## Scarf2 Scavenger receptor class F, member 2, Rattus norvegicus [D3ZBQ5]

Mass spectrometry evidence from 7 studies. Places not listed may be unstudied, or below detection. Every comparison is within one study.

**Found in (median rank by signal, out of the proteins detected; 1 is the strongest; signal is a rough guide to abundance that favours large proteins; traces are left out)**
- R28 cells: no. 2300 of 4200 (1 study)
- bone marrow mesenchymal stromal cells: no. 3700 of 7300 (1 study)
- INS-1E cells: no. 4500 of 10000 (1 study)
- neurointermediate lobe of pituitary: no. 4400 of 7300 (2 studies, 3700 to 5100)

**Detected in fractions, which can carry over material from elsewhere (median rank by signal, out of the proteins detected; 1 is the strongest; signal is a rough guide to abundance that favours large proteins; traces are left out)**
- L6 myoblasts, membranes: no. 290 of 6200 (1 study)
- INS-1E cells, membranes: no. 2600 of 9300 (1 study)

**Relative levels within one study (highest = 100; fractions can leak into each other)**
- fractions of INS-1E cells: membranes 100, nucleus 46, whole 42, cytoplasm 15

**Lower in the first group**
- membrane-enriched fraction of rat L6 myoblast cell line differentiated into myotubes | 7-day myotubes vs undifferentiated myoblasts | 1.7x (n=3)

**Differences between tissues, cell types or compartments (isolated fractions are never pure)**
- Rattus norvegicus INS-1E cells | cytoplasm vs total lysate | 4.5x lower (n=3)
- Rattus norvegicus INS-1E cells | membrane fraction vs total lysate | 1.9x higher (n=3)

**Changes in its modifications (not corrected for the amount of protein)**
- S483 phosphorylation (D3ZBQ5): differentiated rat L6 myotubes | TPA vs untreated | 4.1x higher (n=3)
- S483 phosphorylation (D3ZBQ5): differentiated rat L6 myotubes | hyperosmotic stress vs untreated | 1.8x higher (n=3)
- S488 phosphorylation (D3ZBQ5): differentiated rat L6 myotubes | DNP vs untreated | 2x lower (n=4)
- S488 phosphorylation (D3ZBQ5): differentiated rat L6 myotubes | aripiprazole vs untreated | 1.6x lower (n=4)
- S488 phosphorylation (D3ZBQ5): differentiated rat L6 myotubes | TPA vs untreated | 4.6x higher (n=3)
- S488 phosphorylation (D3ZBQ5): differentiated rat L6 myotubes | hyperosmotic stress vs untreated | 1.9x higher (n=3)
- S782 phosphorylation (D3ZBQ5): differentiated rat L6 myotubes | thapsigargin vs untreated | 2.6x higher (n=4)